## Lipa Lipase in Cricetulus griseus

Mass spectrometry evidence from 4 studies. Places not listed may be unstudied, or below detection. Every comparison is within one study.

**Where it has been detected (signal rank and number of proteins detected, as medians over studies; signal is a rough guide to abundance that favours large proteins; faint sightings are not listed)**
• CHO-K1 cells: rank 1700 of 4400 (3 studies, 1300 to 2800)

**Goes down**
• stationary phase (168 h) vs exponential growth phase (96 h) [non-antibody-producing CHO-K1GS cells grown in shake-flask culture]: 4.2× (n=4)

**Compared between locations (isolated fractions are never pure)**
• small extracellular vesicles vs microvesicles, late death phase [Cricetulus griseus CHO-K1 cells]: quantified only in EV late death (n=2)